**TG 14:0_16:1_18:3**

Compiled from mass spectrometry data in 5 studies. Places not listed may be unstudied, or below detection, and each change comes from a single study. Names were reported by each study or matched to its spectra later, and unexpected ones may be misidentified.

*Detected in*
- skeletal muscle (Danio rerio)  1 study
- MIA PaCa-2 cells (Homo sapiens)  1 study
- kidney (Mus musculus)  1 study
- perigonadal white adipose tissue (Mus musculus)  1 study

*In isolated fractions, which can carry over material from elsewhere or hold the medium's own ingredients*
- skeletal muscle, mitochondria (Mus musculus)  1 study

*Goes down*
- adipocyte-specific HSL knockout vs control [perigonadal white adipose tissue of adult mice]: 1.7× (n=4)